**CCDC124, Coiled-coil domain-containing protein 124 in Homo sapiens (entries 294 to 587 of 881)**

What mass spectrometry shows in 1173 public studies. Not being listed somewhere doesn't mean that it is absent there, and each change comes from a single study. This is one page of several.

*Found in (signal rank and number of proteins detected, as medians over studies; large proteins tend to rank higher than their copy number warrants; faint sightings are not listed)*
3D bone model; no. 1200 of 3300 (1 study)
NCI-H23 cells; no. 1500 of 5400 (2 studies, 750 to 2300)
OV231 cells; no. 1700 of 7200 (1 study)
pancreatic stroma; no. 920 of 2000 (1 study)
RH36 cells; no. 1300 of 4300 (1 study)
SKM-1 cells; no. 1600 of 6000 (1 study)
TIG-3 cells; no. 1700 of 6700 (1 study)
iPSC-derived neurons; no. 1700 of 6800 (6 studies, 1000 to 2100)
HMC3 cells; no. 1900 of 8100 (2 studies, 1100 to 2600)
foreskin fibroblasts; no. 1500 of 4900 (2 studies, 1400 to 1600)
RPE1 cells; no. 1300 of 3800 (4 studies, 1100 to 1900)
OCI-AML2 cells; no. 1500 of 5200 (2 studies)
A431 cells; no. 1900 of 7900 (3 studies, 440 to 1900)
NBL-S cells; no. 1300 of 3900 (1 study)
NCI-H838 cells; no. 1200 of 3100 (1 study)
LUHMES cells; no. 1400 of 4700 (2 studies, 1100 to 1800)
OMM2.5 cells; no. 1200 of 3400 (1 study)
neuroepithelial stem cells; no. 1200 of 3200 (1 study)
SUP-T1 cells; no. 1100 of 2700 (2 studies, 910 to 1300)
cultured adipocytes; no. 1600 of 6000 (1 study)
ovarian clear cell carcinoma cells; no. 1700 of 6100 (1 study)
kidney endothelial cells; no. 2000 of 8500 (1 study)
OVCAR-8 cells; no. 1700 of 6300 (2 studies, 980 to 2400)
QH cells; no. 1300 of 3500 (1 study)
Huh7 cells (Homo sapiens with Severe acute respiratory syndrome coronavirus 2); no. 1600 of 5900 (2 studies, 1100 to 2100)
HCA2 fibroblasts; no. 940 of 2000 (1 study)
Panc-1 cells; no. 1700 of 6200 (6 studies, 1300 to 2200)
786-O cells; no. 990 of 2200 (1 study)
BJ-5ta cells; no. 1700 of 6400 (1 study)
gingival fibroblasts (Homo sapiens with Human alphaherpesvirus 1); no. 1500 of 5200 (1 study)
A431/CCKBR cells; no. 1300 of 3500 (1 study)
H4 cells; no. 1500 of 5100 (1 study)
DLD-1 cells; no. 1400 of 4200 (8 studies, middle half 1200 to 1900)
A549 cells (Homo sapiens with Influenza B virus); no. 1600 of 5300 (1 study)
cultured cancer cells; no. 2000 of 8300 (1 study)
intestine; no. 1000 of 2400 (2 studies, 640 to 1400)
limbal epithelial stem cells; no. 1400 of 4100 (1 study)
MIA PaCa-2 cells; no. 1600 of 5200 (11 studies, middle half 1300 to 2000)
esophagus; no. 1500 of 4600 (4 studies, 1200 to 2100)
SW620 cells; no. 1800 of 6700 (4 studies, 1300 to 2100)
Ewing sarcoma xenograft tumors (Homo sapiens with Mus musculus); no. 1600 of 5600 (1 study)
hTERT RPE-1 cells; no. 1800 of 7100 (3 studies, 960 to 2900)
rectal cancer; no. 1400 of 4000 (1 study)
MCF-7 cells; no. 1500 of 4600 (28 studies, middle half 1300 to 1800)
aortic endothelial cells; no. 1700 of 6100 (2 studies, 1300 to 2200)
ARPE-19 cells; no. 1800 of 6600 (2 studies, 1700 to 1900)
choroid plexus organoids; no. 1700 of 6300 (1 study)
prefrontal cortex; no. 2000 of 8500 (1 study)
iPSC-derived astrocytes; no. 1800 of 6800 (4 studies, 1100 to 4400)
SiHa cells (Homo sapiens with Human papillomavirus type 16); no. 1400 of 3900 (1 study)
SK-MEL-2 cells; no. 1800 of 6600 (1 study)
colon goblet cells; no. 1800 of 6800 (1 study)
SF188 cells; no. 1200 of 2800 (1 study)
CD34+ hematopoietic stem/progenitor cells; no. 1900 of 7000 (1 study)
entorhinal cortex; no. 1600 of 4800 (1 study)
NCI-H2030 cells; no. 1700 of 5600 (2 studies, 1300 to 2100)
LGG275 astrocytoma cells; no. 1600 of 5300 (1 study)
Huh7 cells (Homo sapiens with MERS coronavirus); no. 1900 of 6900 (1 study)
lung endothelial cells; no. 2100 of 8500 (1 study)
ACH-3P cells; no. 1100 of 2600 (1 study)
IMR-90 cells; no. 1900 of 7500 (1 study)
HPNE cells; no. 1600 of 4900 (1 study)
JeKo-1 cells; no. 1700 of 5500 (1 study)
skin; no. 1500 of 4700 (3 studies, 940 to 2900)
iPSC-derived retinal pigment epithelium; no. 2000 of 7600 (1 study)
astrocytes (Homo sapiens with Severe acute respiratory syndrome coronavirus 2); no. 1700 of 5600 (1 study)
glioblastoma tumor; no. 1300 of 3100 (1 study)
osteoblasts; no. 1900 of 7100 (1 study)
HFFF-TERT fibroblasts; no. 1900 of 6900 (2 studies, 1800 to 1900)
frontal cortex; no. 1700 of 5500 (2 studies, 1400 to 1900)
tumor pericytes; no. 1700 of 5600 (1 study)
Calu-3 cells (Homo sapiens with Severe acute respiratory syndrome coronavirus 2); no. 2000 of 7400 (3 studies, 1700 to 2300)
HT-1080 cells; no. 1600 of 5000 (5 studies, 1200 to 2300)
ERα-CALUX cells; no. 1600 of 4700 (1 study)
SU-DIPGXIII cells; no. 1200 of 2600 (1 study)
Caki-2 cells; no. 1300 of 3300 (1 study)
COR-L24 cells; no. 2100 of 8500 (1 study)
AGS cells; no. 1700 of 5300 (3 studies, 1600 to 2300)
cervical squamous cell carcinoma cells; no. 1800 of 6300 (1 study)
retinal pigment epithelium; no. 1900 of 7100 (1 study)
NCI-H1650 cells; no. 1300 of 3300 (1 study)
OVCAR-3 cells; no. 2000 of 7300 (3 studies, 1200 to 2400)
SW48 cells; no. 1300 of 3400 (1 study)
SaOS-2 cells; no. 1700 of 5400 (2 studies)
myoblasts; no. 1200 of 2700 (2 studies)
U251 cells; no. 1700 of 5400 (3 studies, 1200 to 2000)
AC16 cells; no. 1900 of 6500 (2 studies, 1600 to 2100)
ReN-derived astrocytes; no. 1100 of 2300 (1 study)
ME-1 cells; no. 1800 of 5800 (1 study)
kidney organoids; no. 1500 of 3800 (2 studies, 970 to 1900)
HFFF-TERT fibroblasts (Homo sapiens with Vaccinia virus); no. 2000 of 6900 (2 studies, 1900 to 2000)
cartilage chondrocytes; no. 1300 of 3100 (1 study)
HFFF2 cells (Homo sapiens with Human betaherpesvirus 5); no. 1900 of 6800 (1 study)
bone marrow mesenchymal stromal cells; no. 1600 of 4800 (2 studies, 1500 to 1800)
renal proximal tubular epithelial cells; no. 2000 of 7500 (1 study)
iPSC-derived cardiomyocytes; no. 1800 of 6000 (7 studies, 1400 to 2600)
OE33 cells; no. 1600 of 4600 (2 studies, 1400 to 1700)
induced neurons; no. 1900 of 6700 (4 studies, 1700 to 2900)
adrenal gland; no. 2000 of 6900 (2 studies, 1800 to 2100)
lymphoblastoid cells; no. 1400 of 3600 (2 studies)
bone marrow plasma cells; no. 1700 of 4900 (2 studies, 1400 to 1900)
nasal epithelium ALI culture; no. 1600 of 4300 (1 study)
RERF-LC-KJ cells; no. 1400 of 3300 (1 study)
subcutaneous adipose tissue; no. 1600 of 4800 (2 studies, 1500 to 1800)
iPSC-derived endothelial cells; no. 2000 of 6700 (1 study)
SW1463 cells; no. 2200 of 8600 (1 study)
WPMY-1 cells; no. 1300 of 3100 (1 study)
renal proximal tubular epithelial cells (Homo sapiens with BK polyomavirus); no. 2100 of 7500 (1 study)
patient-derived glioblastoma cells; no. 1500 of 4100 (1 study)
fibroblasts (Homo sapiens with human cytomegalovirus); no. 1900 of 6600 (1 study)
OCI-AML3 cells; no. 1600 of 4300 (3 studies, 1500 to 1900)
Caki-1 cells; no. 1400 of 3400 (1 study)
cardiac microtissue; no. 1400 of 3300 (1 study)
Huh1 cells; no. 1900 of 5900 (2 studies, 1200 to 2500)
Caco-2 cells (Homo sapiens with Severe acute respiratory syndrome coronavirus 2); no. 1700 of 5100 (4 studies, 1600 to 1800)
ECRF24 cells; no. 1400 of 3300 (1 study)
CCRF-CEM cells; no. 1500 of 3600 (1 study)
liver endothelial cells; no. 2200 of 8400 (1 study)
A549 cells (Homo sapiens with Severe acute respiratory syndrome coronavirus 2); no. 1600 of 4100 (4 studies, 1300 to 1700)
iPSC-derived cortical neurons; no. 1800 of 5500 (2 studies, 1500 to 2100)
diffuse intrinsic pontine glioma cells; no. 1400 of 3300 (1 study)
UM-UC-3 cells; no. 1600 of 4100 (2 studies, 1300 to 1900)
small airway; no. 1300 of 2600 (1 study)
metastatic tumor; no. 1100 of 2100 (1 study)
internal thoracic artery endothelial cells; no. 1400 of 3000 (1 study)
pancreas; no. 1500 of 3600 (6 studies, 840 to 2200)
duodenum; no. 950 of 1500 (1 study)
DU145 cells; no. 1900 of 6200 (2 studies, 1700 to 2200)
HFF-1 cells; no. 1700 of 4700 (4 studies, 1500 to 2200)
LNCaP cells; no. 1900 of 6000 (7 studies, 900 to 3100)
OE19 cells; no. 1400 of 3200 (1 study)
H1792 cells; no. 1300 of 2900 (1 study)
2102Ep cells; no. 1400 of 3200 (1 study)
granulosa cells; no. 1800 of 5200 (2 studies, 1100 to 2500)
iPSC-derived midbrain dopaminergic neurons; no. 2000 of 6800 (2 studies, 1200 to 2900)
HSMM-C3 cells; no. 1600 of 4100 (1 study)
ovarian carcinoma; no. 1600 of 4400 (1 study)
cortical organoids; no. 1700 of 4900 (3 studies, 1400 to 2300)
LNCaP-abl cells; no. 1100 of 1900 (1 study)
cancer-associated fibroblasts; no. 2000 of 6700 (2 studies, 1400 to 2700)
MRC-5 cells; no. 1700 of 4700 (2 studies, 1500 to 2000)
exocrine pancreas; no. 1900 of 5800 (2 studies, 1600 to 2200)
astrocytes; no. 1600 of 4000 (3 studies, 1400 to 1900)
Caco-2 cells; no. 1800 of 5200 (5 studies, 1500 to 3600)
143B cells; no. 1700 of 4500 (1 study)
endothelial colony forming cells; no. 2300 of 8300 (1 study)
cardiac endothelial cells; no. 2300 of 8400 (1 study)
nasal epithelium ALI culture (Homo sapiens with Severe acute respiratory syndrome coronavirus 2); no. 1700 of 4300 (1 study)
LM3 cells; no. 1800 of 5300 (1 study)
blood outgrowth endothelial cells; no. 2300 of 8300 (1 study)
right atrium; no. 1800 of 5200 (2 studies, 1300 to 2300)
lung airway cells; no. 980 of 1500 (1 study)
bone marrow stromal stem cells; no. 1500 of 3700 (1 study)
CD4+ T cells; no. 1800 of 5200 (4 studies, 1100 to 2300)
cardiac fibroblasts; no. 1400 of 3200 (2 studies, 1400 to 1500)
IMR-32 cells; no. 1400 of 3200 (1 study)
articular chondrocytes; no. 2200 of 7200 (1 study)
451Lu cells; no. 1600 of 4000 (1 study)
ML-2 cells; no. 1900 of 5800 (1 study)
mesangial cells; no. 2100 of 6800 (1 study)
RPTEC/TERT1 cells; no. 1500 of 3300 (2 studies, 1300 to 1700)
HFFF-TERT fibroblasts (Homo sapiens with Human betaherpesvirus 5); no. 2100 of 7000 (2 studies, 1800 to 2500)
LM2 cells; no. 2200 of 7400 (1 study)
HFF-1 cells (Homo sapiens with Monkeypox virus); no. 1400 of 3000 (1 study)
H1688 cells; no. 1200 of 2200 (1 study)
colorectal adenoma; no. 1900 of 5200 (2 studies, 1300 to 2400)
Calu-3 cells; no. 2200 of 7400 (2 studies, 2200 to 2300)
DKFZ-BT40 cells; no. 2000 of 5600 (1 study)
lung tumor; no. 2100 of 6600 (3 studies, 1900 to 2900)
SK-HEP-1 cells; no. 1600 of 3600 (1 study)
HMEC-1 cells; no. 1500 of 3300 (1 study)
astrocytes (Homo sapiens with Human immunodeficiency virus 1 with Severe acute respiratory syndrome coronavirus 2); no. 1900 of 5600 (1 study)
coronary artery smooth muscle cells; no. 1600 of 3800 (1 study)
P12-ICHIKAWA cells; no. 1500 of 3300 (1 study)
H441 cells; no. 2300 of 7700 (2 studies, 1800 to 2800)
olfactory neuroepithelial cells; no. 1400 of 2900 (1 study)
A-498 cells; no. 1900 of 5300 (2 studies, 1700 to 2200)
transplanted colon organoids; no. 1800 of 4700 (1 study)
PANC-1 and stellate cell co-culture; no. 1200 of 2200 (1 study)
kidney cortex; no. 1600 of 3600 (2 studies, 460 to 2700)
urothelial cells (Homo sapiens with BK polyomavirus); no. 2300 of 7500 (1 study)
GAMG cells; no. 2200 of 7000 (2 studies, 2000 to 2400)
exocrine pancreas parenchyma; no. 1300 of 2500 (1 study)
alveolar type 2 epithelial cells; no. 1400 of 2600 (1 study)
breast cell lines; no. 1300 of 2300 (1 study)
monocytes; no. 1600 of 3400 (2 studies, 1300 to 1800)
bone marrow mesenchymal progenitor cells; no. 1600 of 3500 (1 study)
low-grade serous ovarian carcinoma cell lines; no. 2000 of 5500 (1 study)
skin fibroblasts; no. 1800 of 4400 (7 studies, 460 to 2100)
NCI-H1568 cells; no. 2300 of 7200 (1 study)
glioblastoma stem cells; no. 1600 of 3400 (1 study)
urothelial cells; no. 2300 of 7500 (1 study)
skeletal muscle fibers; no. 1200 of 2000 (4 studies, 640 to 1400)
pleura; no. 2000 of 5500 (1 study)
umbilical vein endothelial cells; no. 1700 of 4100 (6 studies, 940 to 2300)
Ewing sarcoma cells; no. 2300 of 7300 (1 study)
A549 cells (Homo sapiens with Human adenovirus C serotype 5); no. 2000 of 5600 (1 study)
bone marrow leukemic blasts; no. 1300 of 2200 (1 study)
jejunal enteroids; no. 2200 of 6700 (1 study)
HSB-2 cells; no. 1600 of 3300 (1 study)
HaCaT cells; no. 2100 of 5800 (5 studies, 1500 to 3900)
iPSC-derived microglia; no. 2200 of 6700 (2 studies, 1700 to 2800)
cerebral cortex; no. 2000 of 5500 (4 studies, 560 to 2600)
SK-MEL-239 cells; no. 1900 of 4700 (1 study)
VL-17A cells; no. 2100 of 6100 (1 study)
peripheral blood mononuclear cells; no. 2100 of 6100 (4 studies, 2000 to 2800)
LN-18 cells; no. 1300 of 2300 (1 study)
thoracic aorta; no. 2300 of 6800 (1 study)
MKL-1 cells (Homo sapiens with Merkel cell polyomavirus); no. 1700 of 3900 (1 study)
NCI-H660 cells; no. 2700 of 9500 (1 study)
LS1034 cells; no. 2400 of 7900 (1 study)
primary hepatocytes; no. 2000 of 5400 (2 studies, 1800 to 2300)
brain; no. 1900 of 4900 (4 studies, 1100 to 2100)
keratinocytes; no. 1800 of 4100 (6 studies, 750 to 2000)
dermal lymphatic endothelial cells; no. 1900 of 4600 (1 study)
HGEK-16 gingival keratinocytes; no. 1500 of 3100 (1 study)
KYSE-270 cells; no. 2500 of 8300 (1 study)
chronic lymphocytic leukemia cells; no. 1800 of 4000 (2 studies, 1700 to 1800)
podocytes; no. 1500 of 2900 (1 study)
MOLT-16 cells; no. 1600 of 3400 (1 study)
lung; no. 2100 of 5800 (5 studies, 1100 to 3100)
KARPAS-45 cells; no. 1600 of 3400 (1 study)
KGN cells; no. 1800 of 4100 (3 studies, 1600 to 2000)
OCI-Ly1 cells; no. 2500 of 7900 (1 study)
myotubes; no. 1400 of 2500 (3 studies, 1100 to 1500)
bladder cancer cell lines; no. 2000 of 4900 (1 study)
NUGC-4 cells; no. 1400 of 2300 (1 study)
epithelium overlying fibroblastic foci; no. 1400 of 2500 (1 study)
blastocyst; no. 2200 of 5800 (1 study)
glioblastoma primary cells; no. 1600 of 3200 (1 study)
AML blasts; no. 2200 of 5800 (2 studies, 1400 to 2900)
MelJuSo cells; no. 2000 of 5000 (2 studies, 1400 to 2600)
MDA-MB-415 cells; no. 1800 of 4000 (1 study)
endothelial cells; no. 1900 of 4300 (1 study)
HepG2 cells; no. 2300 of 6700 (17 studies, middle half 1700 to 3200)
PEER cells; no. 1700 of 3400 (1 study)
iPSC-derived cardiac cells; no. 2400 of 6800 (1 study)
BxPC-3 cells; no. 1700 of 3400 (2 studies)
iPSC-derived macrophages; no. 1900 of 4500 (4 studies, 1800 to 4500)
liver sinusoidal endothelial cells; no. 2400 of 6800 (1 study)
HGEK-16 gingival keratinocytes (Homo sapiens with Aggregatibacter aphrophilus with Aggregatibacter actinomycetemcomitans); no. 1600 of 3300 (1 study)
glioma stem cells; no. 2400 of 7000 (3 studies, 650 to 2500)
NB4 cells; no. 2000 of 4900 (2 studies, 1500 to 2500)
oocytes; no. 1300 of 1900 (1 study)
Capan-2 cells; no. 1700 of 3600 (2 studies, 1500 to 1900)
neural stem cell spheroids; no. 1500 of 2600 (1 study)
RCC4 cells; no. 2300 of 6300 (1 study)
ovarian tumor; no. 2500 of 7300 (3 studies, 1700 to 2700)
iPS cells; no. 1800 of 3800 (4 studies, 1600 to 2100)
HGEK-16 gingival keratinocytes (Homo sapiens with Aggregatibacter aphrophilus); no. 1700 of 3300 (1 study)
hippocampal graft (Homo sapiens with Mus musculus); no. 2500 of 7600 (1 study)
HPDE cells; no. 1500 of 2500 (1 study)
honeycomb cyst airway; no. 1700 of 3500 (1 study)
heart; no. 1900 of 4200 (3 studies, 1700 to 2900)
skeletal muscle; no. 1600 of 3100 (8 studies, middle half 1300 to 1800)
SK-N-SH cells (Homo sapiens with West Nile virus); no. 1700 of 3200 (1 study)
proximal tubular epithelial cells; no. 2300 of 6400 (1 study)
differentiated neurons; no. 1700 of 3200 (1 study)
HGEK-16 gingival keratinocytes (Homo sapiens with Aggregatibacter actinomycetemcomitans); no. 1700 of 3300 (1 study)
HPAF-II cells; no. 1700 of 3400 (2 studies, 1100 to 2300)
brainstem organoids; no. 1600 of 3000 (1 study)
A549-hACE2 cells (Homo sapiens with Severe acute respiratory syndrome coronavirus 2); no. 2400 of 6700 (1 study)
A549-hACE2 cells; no. 2400 of 6700 (1 study)
SK-N-SH cells (Homo sapiens with Japanese encephalitis virus); no. 1700 of 3200 (1 study)
OECM-1 cells; no. 2400 of 6700 (1 study)
HepaRG cells; no. 1300 of 1800 (1 study)
HLE-B3 cells; no. 2000 of 4600 (1 study)
CD4+ CAR-T cells; no. 2100 of 5100 (1 study)
OCI cells; no. 1600 of 2900 (1 study)
GP2d cells; no. 2400 of 6200 (1 study)
AsPC-1 cells; no. 2500 of 6700 (1 study)
hepatic progenitor cells; no. 1800 of 3400 (1 study)
frontal lobe; no. 1600 of 3000 (1 study)
aortic valve; no. 1900 of 3800 (1 study)
Panc 10.05 cells; no. 2200 of 5500 (1 study)
SK-N-SH cells; no. 1800 of 3300 (1 study)
gingival crevicular fluid (Homo sapiens with microbial community); no. 1500 of 2500 (1 study)
dorsolateral prefrontal cortex; no. 1600 of 2800 (1 study)
bile duct; no. 2100 of 4600 (1 study)
liver metastasis; no. 2600 of 7000 (1 study)
JJN-3 cells; no. 2800 of 8400 (1 study)
PC-3 and PC-3M cells; no. 1600 of 2600 (1 study)
urothelial tumor cells; no. 1900 of 3700 (1 study)
intrahepatic cholangiocarcinoma cell lines; no. 1600 of 2700 (1 study)
liver spheroids; no. 2400 of 5900 (1 study)
epidermis; no. 1600 of 2600 (1 study)
organotypic epidermis; no. 2500 of 6700 (1 study)
tonsil; no. 2200 of 5000 (1 study)
ACHN cells; no. 1800 of 3400 (1 study)
urothelial tumoroids; no. 1900 of 3800 (1 study)
breast; no. 2500 of 6600 (2 studies, 900 to 4200)
trigeminal ganglion; no. 1500 of 2300 (1 study)
C-28/I2 cells; no. 1900 of 3800 (1 study)
BT-474 cells; no. 2800 of 8000 (2 studies)